Title: ATP6AP1 – ATPase H+ transporting accessory protein 1 in Canis lupus

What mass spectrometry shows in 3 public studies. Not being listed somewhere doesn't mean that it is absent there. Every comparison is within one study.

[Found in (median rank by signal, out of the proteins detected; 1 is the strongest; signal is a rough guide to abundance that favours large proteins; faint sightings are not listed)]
- cerebrospinal fluid | rank 160 of 1000 (1 study)
- mammary tumor | rank 1200 of 2000 (1 study)
- endothelial colony-forming cells | rank 3600 of 7200 (1 study)

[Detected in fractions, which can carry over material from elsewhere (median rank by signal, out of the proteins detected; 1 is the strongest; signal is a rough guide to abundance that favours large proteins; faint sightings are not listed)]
- cerebrospinal fluid, SEC fraction 4 | rank 160 of 1100 (1 study)
- cerebrospinal fluid, SEC fraction 5 | rank 180 of 1200 (1 study)
- cerebrospinal fluid, extracellular vesicles | rank 190 of 1300 (1 study)
- cerebrospinal fluid, depleted of abundant proteins | rank 190 of 1100 (1 study)